rpn2 (26S proteasome regulatory subunit rpn2) in Schizosaccharomyces pombe

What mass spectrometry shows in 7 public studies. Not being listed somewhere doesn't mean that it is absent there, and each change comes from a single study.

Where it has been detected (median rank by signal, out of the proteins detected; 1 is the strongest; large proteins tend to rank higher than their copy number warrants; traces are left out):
- cultured cells | no. 390 of 1800 (4 studies, 250 to 550)

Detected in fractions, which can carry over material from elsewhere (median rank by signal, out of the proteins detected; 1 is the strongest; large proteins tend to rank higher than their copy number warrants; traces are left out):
- cultured cells, culture medium | no. 500 of 2800 (1 study)

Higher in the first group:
- fission yeast p41-nmt1:slp1 cells grown in EMM | thiamine (4 h, slp1 repression) vs 0 h | 1.7× (n=4)
- fission yeast p41-nmt1:slp1 cells grown in EMM | thiamine (5 h, slp1 repression) vs 0 h | 1.7× (n=4)
- fission yeast p41-nmt1:slp1 cells grown in EMM | thiamine (6 h, slp1 repression) vs 0 h | 2× (n=4)

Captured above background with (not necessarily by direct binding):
- anti-HA pull-downs from fission yeast cells | Ino80-3HA pull-down vs untagged control | 2.5× (n=3)
- anti-GFP pull-downs from Schizosaccharomyces pombe cells | Epe1-GFP pull-down vs untagged control | 2.2× (n=3)
- anti-GFP pull-downs from Schizosaccharomyces pombe cells | Epe1ΔN150-GFP pull-down vs untagged control | 2.1× (n=3)